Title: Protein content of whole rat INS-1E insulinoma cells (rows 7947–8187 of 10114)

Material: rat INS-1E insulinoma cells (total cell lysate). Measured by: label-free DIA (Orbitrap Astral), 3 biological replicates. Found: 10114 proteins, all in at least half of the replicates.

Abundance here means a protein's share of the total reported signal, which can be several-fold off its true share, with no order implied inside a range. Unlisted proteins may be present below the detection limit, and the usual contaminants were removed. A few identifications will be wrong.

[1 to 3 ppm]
- Alpha-1-macroglobulin (A1m)
- Monoacylglycerol lipase ABHD2 (Abhd2)
- Tyrosine-protein kinase (Abl2)
- Actin binding LIM protein family, member 3 (Ablim3)
- Short/branched chain specific acyl-CoA dehydrogenase, mitochondrial (Acadsb)
- ADAM metallopeptidase domain 9 (Adam9)
- ATPase family gene 2 protein homolog B (Afg2b)
- Axin interactor, dorsalization associated (Aida)
- A kinase (PRKA) anchor protein 17B (Akap17b)
- UDP-N-acetylglucosamine transferase subunit ALG13 (Alg13)
- Tyrosine-protein kinase receptor (Alk)
- Adenine nucleotide translocase lysine methyltransferase (Antkmt)
- Rho GTPase-activating protein 24 (Arhgap24)
- Armadillo repeat containing, X-linked 4 (Armcx4)
- Arylsulfatase A (Arsa)
- Arylsulfatase K (Arsk)
- Ankyrin repeat and SOCS box-containing 9 (Asb9)
- ASF1 anti-silencing function 1 homolog B (S. cerevisiae) (Asf1b)
- Acid-sensing ion channel 1 (Asic1)
- Assembly factor for spindle microtubules (Aspm)
- Ubiquitin-like-conjugating enzyme ATG10 (Atg10)
- Autophagy-related protein 9A (Atg9a)
- ATR interacting protein (Atrip)
- Hexosyltransferase (B3galt4)
- Beta-1,4-galactosyltransferase 6 (B4galt6)
- BICRA like chromatin remodeling complex associated protein (Bicral)
- Complement C1q tumor necrosis factor-related protein 6 (C1qtnf6)
- C2 domain-containing protein 3 (C2cd3)
- Similar to human chromosome 3 open reading frame 33 (C2h3orf33)
- Carbonic anhydrase 5B, mitochondrial (Ca5b)
- Voltage-dependent calcium channel subunit alpha-2/delta-3 (Cacna2d3)
- Calcyphosine-like (Capsl)
- CACN subunit beta associated regulatory protein (Cbarp)
- CBFA2/RUNX1 partner transcriptional co-repressor 3 (Cbfa2t3)
- Coiled-coil domain-containing protein 181 (Ccdc181)
- CCAAT/enhancer-binding protein beta (Cebpb)
- CEBPZ opposite strand (Cebpzos)
- Major centromere autoantigen B (Cenpb)
- Centrosomal protein 350 (Cep350)
- Centrosomal protein CEP57L1 (Cep57l1)
- Centrosomal protein 85-like (Cep85l)
- Ceramide kinase (Cerk)
- Cilia and flagella associated protein 298 (Cfap298)
- Beta-chimaerin (Chn2)
- Cytokine-inducible SH2-containing protein (Cish)
- CAP-GLY domain containing linker protein 3 (Clip3)
- Calsyntenin-2 (Clstn2)
- Protein cornichon homolog 2 (Cnih2)
- Connector enhancer of kinase suppressor of ras 3 (Cnksr3)
- Collagen alpha-2(I) chain (Col1a2)
- Collagen type VI alpha 6 chain (Col6a6)
- Cytochrome c oxidase assembly factor COX18 (Cox18)
- Copine-7 (Cpne7)
- cAMP responsive element binding protein 3 (Creb3)
- CREB3 regulatory factor (Crebrf)
- Cytokine receptor-like factor 1 (Crlf1)
- cardiolipin synthase (CMP-forming) (Crls1)
- Ciliary rootlet coiled-coil, rootletin (Crocc)
- non-specific serine/threonine protein kinase (Csnk1e)
- Centriolar satellite-associated tubulin polyglutamylase complex regulator 1 (Cstpp1)
- Dipeptidyl peptidase 1 (Ctsc)
- CXXC-type zinc finger protein 4 (Cxxc4)
- Lysosomal membrane ascorbate-dependent ferrireductase CYB561A3 (Cyb561a3)
- Neuferricin (Cyb5d2)
- Cytohesin 3 (Cyth3)
- Dishevelled-binding antagonist of beta-catenin 1 (Dact1)
- DEAD/H-box helicase 11 (Ddx11)
- Differentially expressed in FDCP 8 homolog (Def8)
- Decreased expression in renal and prostate cancer protein (Derpc)
- Deoxyribonuclease-1-like 1 (Dnase1l1)
- tRNA-uridine aminocarboxypropyltransferase (Dtwd2)
- Dual specificity phosphatase 28 (Dusp28)
- Cytoplasmic dynein 2 light intermediate chain 1 (Dync2li1)
- E2F-associated phosphoprotein (Eapp)
- EPH-related receptor tyrosine kinase ligand 7 (Efna5)
- Egl nine homolog 1 (Egln1)
- Ectonucleoside triphosphate diphosphohydrolase 4 (Entpd4)
- Ectonucleoside triphosphate diphosphohydrolase 6 (Entpd6)
- Ephrin type-A receptor 8 (Epha8)
- Espin (Espn)
- ETS variant transcription factor 1 (Etv1)
- Family with sequence similarity 107, member B (Fam107b)
- Family with sequence similarity 167, member A (Fam167a)
- Family with sequence similarity 171, member A2 (Fam171a2)
- Family with sequence similarity 222, member B (Fam222b)
- Family with sequence similarity 241 member A (Fam241a)
- F-box/LRR-repeat protein 12 (Fbxl12)
- F-box/WD repeat-containing protein 4 (Fbxw4)
- Fasciculation and elongation protein zeta 2 (Fez2)
- FLYWCH-type zinc finger 1 (Flywch1)
- Formin-like 2 (Fmnl2)
- Fibroblast growth factor receptor substrate 2 (Frs2)
- Frizzled-6 (Fzd6)
- Polypeptide N-acetylgalactosaminyltransferase (Galnt18)
- Growth arrest-specific protein 2 (Gas2)
- Gem-associated protein 6 (Gemin6)
- heparosan-N-sulfate-glucuronate 5-epimerase (Glce)
- Glia maturation factor, gamma (Gmfg)
- G protein subunit beta 1 like (Gnb1l)
- HAUS augmin-like complex, subunit 3 (Haus3)
- HECT and RLD domain containing E3 ubiquitin protein ligase 3 (Herc3)
- Hereditary hemochromatosis protein homolog (Hfe)
- Soluble scavenger receptor cysteine-rich domain-containing protein SSC5D (Hhipl1)
- HIVEP zinc finger 1 (Hivep1)
- HPS4, biogenesis of lysosomal organelles complex 3 subunit 2 (Hps4)
- Intracisternal A particle-promoted polypeptide (Ipp)
- G protein-activated inward rectifier potassium channel 2 (Kcnj6)
- BTB/POZ domain-containing protein KCTD7 (Kctd7)
- ER lumen protein-retaining receptor (Kdelr3)
- Kelch domain-containing protein 3 (Klhdc3)
- Kelch-like family member 14 (Klhl14)
- Importin subunit alpha-6 (Kpna5)
- Keratinocyte-associated protein 3 (Krtcap3)
- Kinase suppressor of ras 1 (Ksr1)
- La ribonucleoprotein 6, translational regulator (Larp6)
- LIM domain kinase 2 (Limk2)
- Lin-37 DREAM MuvB core complex component (Lin37)
- LIM domain only protein 3 (Lmo3)
- LYR motif-containing protein 9 (Lyrm9)
- Methyl-CpG binding domain protein 6 (Mbd6)
- Metallo-beta-lactamase domain-containing protein 1 (Mblac1)
- Muscleblind-like splicing regulator 3 (Mbnl3)
- Membrane-bound transcription factor site-1 protease (Mbtps1)
- RING-type E3 ubiquitin transferase (Mid2)
- Ubiquitin carboxyl-terminal hydrolase (Mindy2)
- MLLT10, histone lysine methyltransferase DOT1L cofactor (Mllt10)
- Matrix metallopeptidase 15 (Mmp15)
- MSL complex subunit 2 (Msl2)
- Methionyl-tRNA formyltransferase, mitochondrial (Mtfmt)
- Methenyltetrahydrofolate synthase domain-containing protein (Mthfsd)
- Structure-specific endonuclease subunit MUS81 (Mus81)
- Multivesicular body subunit 12B (Mvb12b)
- MYB proto-oncogene like 2 (Mybl2)
- Serine/threonine-protein kinase Nek6 (Nek6)
- Serine/threonine-protein kinase Nek8 (Nek8)
- NIPA-like domain containing 2 (Nipal2)
- NFKB inhibitor interacting Ras-like 1 (Nkiras1)
- Nephrocystin 4 (Nphp4)
- Nuclear receptor interacting protein 3 (Nrip3)
- Protein N-terminal glutamine amidohydrolase (Ntaq1)
- Nudix hydrolase 7 (Nudt7)
- Nudix hydrolase 8 (Nudt8)
- Optineurin (Optn)
- Progestin and adipoQ receptor family member 4 (Paqr4)
- Protocadherin beta 7 (Pcdhb7)
- Phosphodiesterase (Pde7a)
- PET100 cytochrome c oxidase chaperone (Pet100)
- PHD finger protein 24 (Phf24)
- phosphatidylinositol N-acetylglucosaminyltransferase (Piga)
- Phosphatidylinositol 4,5-bisphosphate 3-kinase catalytic subunit beta isoform (Pik3cb)
- protein kinase C (Pkn3)
- Pleckstrin homology and RhoGEF domain containing G6 (Plekhg6)
- Plexin C1 (Plxnc1)
- Polyamine-modulated factor 1 (Pmf1)
- PML nuclear body scaffold (Pml)
- RNA polymerase III subunit G (Polr3g)
- Protein phosphatase 1, regulatory subunit 15B (Ppp1r15b)
- Protein tyrosine phosphatase type IVA 3 (Ptp4a3)
- Ras-related protein Rab-19 (Rab19)
- Guanine nucleotide exchange factor MSS4 (Rabif)
- RAD51 associated protein 1 (Rad51ap1)
- RAN binding protein 17 (Ranbp17)
- Ras-related protein Rap-2 (Rap2a)
- Retinoic acid receptor, alpha (Rara)
- Retinoblastoma-like protein 2 (Rbl2)
- Ras homolog family member F, filopodia associated (Rhof)
- E3 ubiquitin-protein ligase RNF187 (Rnf187)
- E3 ubiquitin-protein ligase RNF34 (Rnf34)
- RING-type E3 ubiquitin transferase (Rnf41)
- E3 ubiquitin-protein ligase RNFT1 (Rnft1)
- RAR-related orphan receptor C (Rorc)
- RNA pseudouridine synthase domain containing 1 (Rpusd1)
- RNA pseudouridine synthase D3 (Rpusd3)
- S100P-binding protein (S100pbp)
- Scm polycomb group protein like 2 (Scml2)
- SUMO specific peptidase 5 (Senp5)
- Vesicle transport protein (Sft2d3)
- Shugoshin 2 (Sgo2)
- Choline transporter-like protein (Slc44a2)
- Sugar transporter SWEET1 (Slc50a1)
- Large neutral amino acids transporter small subunit 2 (Slc7a8)
- Small integral membrane protein 24 (Smim24)
- Protein-lysine N-methyltransferase SMYD4 (Smyd4)
- SNF-related serine/threonine-protein kinase (Snrk)
- Protein Spindly (Spdl1)
- Spen family transcriptional repressor (Spen)
- Signal peptide peptidase like 3 (Sppl3)
- SPRY domain containing 3 (Spryd3)
- SS18 subunit of BAF chromatin remodeling complex (Ss18)
- protein-serine/threonine phosphatase (Ssh1)
- Starch-binding domain-containing protein 1 (Stbd1)
- Serine/threonine-protein kinase 35 (Stk35)
- Storkhead box 2 (Stox2)
- TGF-beta activated kinase 1 (MAP3K7) binding protein 3 (Tab3)
- TBC1 domain family member 9 (Tbc1d9)
- Transcription factor E2-alpha (Tcf3)
- Tectonic family member 1 (Tctn1)
- Dimethyladenosine transferase 2, mitochondrial (Tfb2m)
- Transforming growth factor beta-2 proprotein (Tgfb2)
- Thymocyte nuclear protein 1 (Thyn1)
- Tight junction protein 3 (Tjp3)
- TM2 domain-containing protein 3 (Tm2d3)
- Transmembrane 6 superfamily member 2 (Tm6sf2)
- Transmembrane protein 242 (Tmem242)
- Transmembrane protein 44 (Tmem44)
- Transmembrane and ubiquitin-like domain-containing protein 2 (Tmub2)
- Mitochondrial import receptor subunit TOM40B (Tomm40l)
- Tonsoku-like protein (Tonsl)
- Translocation associated membrane protein 2 (Tram2)
- Transcription termination factor 1 (Ttf1)
- Ubiquitin-conjugating enzyme E2 W (Ube2w)
- Ceramide glucosyltransferase (Ugcg)
- Serine/threonine-protein kinase Kist (Uhmk1)
- Netrin receptor UNC5A (Unc5a)
- UV-stimulated scaffold protein A (Uvssa)
- VPS37B subunit of ESCRT-I (Vps37b)
- von Willebrand factor A domain containing 2 (Vwa2)
- GATOR2 complex protein WDR24 (Wdr24)
- WD repeat domain 53 (Wdr53)
- Serine/threonine-protein kinase WNK4 (Wnk4)
- Zinc finger and BTB domain-containing protein 4 (Zbtb4)
- Zinc finger CCCH type containing 10 (Zc3h10)
- Zinc finger CCCH type containing 12C (Zc3h12c)
- Zinc finger CCHC domain-containing protein 12 (Zcchc12)
- Zinc finger protein 106 (Zfp106)
- Zinc finger protein 189 (Zfp189)
- Zinc finger protein 27 (Zfp27)
- Zinc finger protein 317 (Zfp317)
- Zinc finger protein 324 (Zfp324)
- Zinc finger protein 354C (Zfp354c)
- mRNA decay activator protein ZFP36 (Zfp36l2)
- Zinc finger protein 397 (Zfp397)
- Zinc finger protein 608 (Zfp608)
- Zinc finger protein 664 (Zfp664)
- Zinc finger protein 933 (Zfp933)
- Zinc finger protein 955B (Zfp955b)
- Zinc finger protein, multitype 1 (Zfpm1)
- Zinc finger FYVE domain-containing protein 21 (Zfyve21)
- Zinc finger matrin-type protein 3 (Zmat3)
- Zinc finger, MYND-type containing 11 (Zmynd11)
- Zinc finger protein 624 like (Znf624l)